## Sus scrofa LRRC47 (Leucine rich repeat containing 47) [A0A287AYY7]

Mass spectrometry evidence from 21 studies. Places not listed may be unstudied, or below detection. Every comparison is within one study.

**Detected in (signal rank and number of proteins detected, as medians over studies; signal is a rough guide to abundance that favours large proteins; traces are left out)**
- caudate nucleus | #860 of 5100 (1 study)
- cerebral cortex | #1000 of 4600 (1 study)
- pancreatic ductal organoids | #1600 of 8300 (1 study)
- pancreas | #1500 of 6500 (2 studies, 1100 to 1800)
- heart | #960 of 2400 (1 study)
- lung | #1100 of 2800 (2 studies, 350 to 1800)
- pituitary gland | #1600 of 6400 (1 study)
- endometrium | #1500 of 5100 (1 study)
- longissimus dorsi muscle | #1500 of 5100 (1 study)
- anterior pituitary cells | #1800 of 6400 (1 study)
- heart | #840 of 1400 (1 study)
- liver | #1800 of 5600 (1 study)
- skeletal muscle | #1500 of 3000 (1 study)
- kidney | #1600 of 3300 (1 study)
- IPEC-J2 cells | #1300 of 2000 (1 study)
- oocytes | #1200 of 1700 (1 study)
- cecum | #1700 of 3500 (1 study)
- heart left ventricle | #1800 of 3500 (1 study)
- airway leukocytes | #1500 of 2400 (1 study)
- IPEC-J2 cells (Sus scrofa with Salmonella enterica) | #1400 of 2100 (1 study)
- lung | #2500 of 6100 (1 study)
- proximal colon | #1900 of 3500 (1 study)
- distal colon | #2200 of 3200 (1 study)

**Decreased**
- longissimus dorsi muscle of large-body Lijiang pigs | 6 months vs 0 months old, large-body Lijiang pigs | 1.8-fold (n=3)
- longissimus dorsi muscle of small-body Lijiang pigs | 6 months vs 0 months old, small-body Lijiang pigs | 1.8-fold (n=3)